## Drosophila melanogaster Peroxiredoxin 6005 (Prx6005)

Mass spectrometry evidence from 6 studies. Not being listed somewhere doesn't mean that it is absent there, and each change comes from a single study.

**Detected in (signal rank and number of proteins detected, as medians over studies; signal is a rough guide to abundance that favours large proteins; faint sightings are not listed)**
- S2R+ cells — #960 of 4200 (1 study)
- whole body — #1800 of 4900 (2 studies, 1700 to 1900)
- head — #2100 of 5100 (2 studies, 1900 to 2300)

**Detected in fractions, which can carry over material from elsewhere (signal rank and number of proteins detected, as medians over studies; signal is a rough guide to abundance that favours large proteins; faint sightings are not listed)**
- L2-4 cells, cytoplasm — #400 of 3300 (1 study)
- L2-4 cells, membranes — #580 of 3900 (1 study)
- L2-4 cells, soluble nuclear extract — #910 of 3800 (1 study)

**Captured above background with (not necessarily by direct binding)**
- NeutrAvidin pull-downs of biotinylated proteins from fat body of non-ablated Drosophila melanogaster larvae, sampled at the 0 h time point; cytosolic V5-TurboID vs lacZ without TurboID: quantified only in cytosolic V5-TurboID (n=3)